**Iscu – Iron-sulfur cluster assembly enzyme ISCU, Rattus norvegicus**

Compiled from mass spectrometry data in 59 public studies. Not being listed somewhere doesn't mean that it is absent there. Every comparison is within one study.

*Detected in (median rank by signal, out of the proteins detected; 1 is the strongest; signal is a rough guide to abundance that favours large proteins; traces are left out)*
kidney tubules: no. 720 of 5900 (1 study)
glomerulus: no. 1100 of 6200 (1 study)
ependymal cells: no. 560 of 1100 (1 study)
kidney: no. 1500 of 7300 (3 studies, 1400 to 1800)
heart left ventricle: no. 1100 of 3300 (3 studies, 780 to 1400)
bone marrow mesenchymal stromal cells: no. 1700 of 7300 (1 study)
heart: no. 1300 of 4400 (7 studies, 580 to 2200)
cerebellar white matter: no. 1500 of 4900 (1 study)
brain: no. 1600 of 5700 (2 studies, 1500 to 1800)
atrial cardiomyocytes: no. 1400 of 4400 (1 study)
left ventricle: no. 1700 of 5400 (1 study)
right atrium: no. 1800 of 5700 (1 study)
spermatids: no. 1600 of 4200 (1 study)
spermatocytes: no. 1700 of 4300 (1 study)
spinal dorsal horn: no. 1100 of 1700 (1 study)
right ventricle: no. 2000 of 5300 (1 study)
left atrium: no. 2100 of 5600 (1 study)
visual cortex: no. 1200 of 1900 (1 study)
liver: no. 1700 of 3900 (6 studies, 1500 to 2000)
INS-1E cells: no. 2200 of 6300 (2 studies, 1500 to 3000)
cardiomyocytes: no. 1900 of 4700 (2 studies, 1400 to 2400)
hippocampus: no. 1900 of 4400 (9 studies, middle half 1400 to 2300)
trigeminal ganglion: no. 2000 of 4800 (1 study)
neurointermediate lobe of pituitary: no. 2500 of 7400 (2 studies, 2300 to 2800)
nucleus accumbens: no. 2400 of 5900 (2 studies, 1700 to 3200)
cerebral cortex: no. 2000 of 3900 (1 study)
medial prefrontal cortex: no. 2200 of 4500 (1 study)
cerebellum molecular layer: no. 2400 of 5100 (1 study)
medial amygdala: no. 2300 of 4500 (1 study)
NR8383 cells: no. 2700 of 6000 (1 study)
frontal cortex: no. 2600 of 5800 (2 studies, 2300 to 3000)
neocortex: no. 2000 of 3300 (1 study)
INS-1 cells: no. 2500 of 5000 (1 study)
testis: no. 2700 of 5600 (1 study)
oligodendrocyte precursor cells: no. 2100 of 3400 (1 study)
spinal cord: no. 3100 of 6700 (2 studies, 2200 to 3900)
submandibular gland: no. 2700 of 4700 (1 study)
cortical neurons: no. 2800 of 4700 (1 study)
cultured neuronal cells: no. 3400 of 6300 (1 study)
R28 cells: no. 2800 of 4200 (1 study)

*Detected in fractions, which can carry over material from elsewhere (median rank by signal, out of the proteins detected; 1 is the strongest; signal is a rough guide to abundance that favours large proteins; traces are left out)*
frontal cortex, synaptosomes: no. 1800 of 6700 (1 study)
INS-1E cells, membranes: no. 2600 of 9300 (1 study)

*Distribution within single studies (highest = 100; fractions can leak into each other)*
kidney 100, testis 53, lung 28, skeletal muscle 25
fractions of INS-1E cells: membranes 100, whole 96, cytoplasm 79, nucleus 19

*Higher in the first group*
membrane-enriched fraction of rat L6 myoblast cell line differentiated into myotubes; 7-day myotubes vs undifferentiated myoblasts: 1.8× (n=3)

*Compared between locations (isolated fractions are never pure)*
Rattus norvegicus INS-1E cells; nucleus vs total lysate: 4.9× lower (n=3)
Rattus norvegicus; tubules vs glomeruli, after ex vivo perifusion: 2.4× higher (n=3)
Rattus norvegicus; lung vs kidney: 3.7× lower (n=4)
Rattus norvegicus; leg muscle vs kidney: 3.8× lower (n=4)
Rattus norvegicus; testis vs kidney: 1.8× lower (n=4)

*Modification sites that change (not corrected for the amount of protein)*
S14 and/or S20 phosphorylation (B2RZ79): differentiated rat L6 myotubes; hyperosmotic stress vs untreated: 2× lower (n=3)